# Pseudomonas aeruginosa dacC (serine-type D-Ala-D-Ala carboxypeptidase) [G3XD74]

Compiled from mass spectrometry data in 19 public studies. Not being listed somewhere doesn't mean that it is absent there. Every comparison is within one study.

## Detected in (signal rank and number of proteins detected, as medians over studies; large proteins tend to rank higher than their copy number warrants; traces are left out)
- cultured cells (Pseudomonas aeruginosa with Pseudomonas phage WCHPA-P1)  #51 of 3400 (1 study)
- intracellular in epithelial cells (Pseudomonas aeruginosa with Homo sapiens)  #290 of 4200 (1 study)
- cultured cells (Pseudomonas aeruginosa with Pseudomonas phage phiKZ)  #270 of 3000 (2 studies, 270 to 280)
- cultured cells  #290 of 2800 (13 studies, middle half 220 to 370)
- pellicle biofilm  #710 of 1800 (1 study)

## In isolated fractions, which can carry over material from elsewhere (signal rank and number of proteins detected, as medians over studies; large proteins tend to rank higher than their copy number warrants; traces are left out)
- cultured cells, extracellular vesicles  #210 of 1500 (2 studies, 140 to 290)
- cultured cells, polyphosphate granule-enriched pellet  #180 of 720 (1 study)
- cultured cells, soluble fraction  #350 of 2200 (1 study)

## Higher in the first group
- carbenicillin (4 h) vs untreated 4 h control [Pseudomonas aeruginosa clinical isolate LESB58 grown in cation-adjusted Mueller-Hinton broth]: 2.2x (n=4)

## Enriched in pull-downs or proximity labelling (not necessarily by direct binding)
- heme probe IW02 vs DMSO [probe-labelled, biotin-enriched proteins from Pseudomonas aeruginosa PAO1 cells]: 2.5x (n=4)